# Arabidopsis thaliana Large ribosomal subunit protein uL22z (RPL17A)

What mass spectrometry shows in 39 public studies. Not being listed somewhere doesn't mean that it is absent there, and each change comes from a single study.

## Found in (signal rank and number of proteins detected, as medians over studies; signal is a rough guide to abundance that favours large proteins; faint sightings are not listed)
- mature pollen — no. 22 of 3700 (1 study)
- embryo — no. 36 of 1900 (1 study)
- seed — no. 210 of 4600 (2 studies, 160 to 260)
- root — no. 350 of 6600 (5 studies, 130 to 2800)
- rosette — no. 300 of 2700 (4 studies, 110 to 490)
- seedling (Arabidopsis thaliana with Actinacidiphila bryophytorum) — no. 280 of 2400 (1 study)
- shoot — no. 420 of 4400 (3 studies, 200 to 660)
- seedling (Arabidopsis thaliana with Actinacidiphila cocklensis) — no. 340 of 2400 (1 study)
- seedling — no. 600 of 3900 (10 studies, middle half 410 to 1200)
- whole plant — no. 730 of 4900 (3 studies, 190 to 1200)
- dry seed — no. 580 of 2800 (1 study)
- leaf — no. 650 of 3000 (7 studies, 310 to 1200)
- cell suspension culture — no. 1500 of 4800 (1 study)
- leaf epidermis — no. 1700 of 3700 (1 study)
- leaf epidermis (Arabidopsis thaliana with Fusarium graminearum) — no. 1800 of 3600 (1 study)

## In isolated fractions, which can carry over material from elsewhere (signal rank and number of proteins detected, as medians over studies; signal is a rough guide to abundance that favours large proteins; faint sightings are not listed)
- seed, polysomes — no. 69 of 5300 (1 study)
- seed, monosomes — no. 150 of 6300 (1 study)
- leaf, membranes — no. 120 of 2600 (1 study)
- shoot, thylakoids — no. 560 of 2600 (1 study)

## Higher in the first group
- 48 h vs 26 h after imbibition [seeds of Arabidopsis thaliana Col-0]: 1.8× (n=3)
- 48 h phosphate resupply vs continued phosphate starvation [shoots of Arabidopsis thaliana seedlings]: 1.8× (n=4)

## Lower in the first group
- Cvi-0 vs Col-0, imbibed seeds, monosomal fraction [seeds of Arabidopsis thaliana accession Cvi-0 vs seeds of Arabidopsis thaliana accession Col-0]: 4.1× (n=3)
- Cvi-0 vs Col-0, imbibed seeds, polysomal fraction [seeds of Arabidopsis thaliana accession Cvi-0 vs seeds of Arabidopsis thaliana accession Col-0]: 2.6× (n=3)
- 150 mM NaCl for 2 days vs untreated, in Col-0 [seedlings of Arabidopsis thaliana Col-0]: 1.6× (n=3)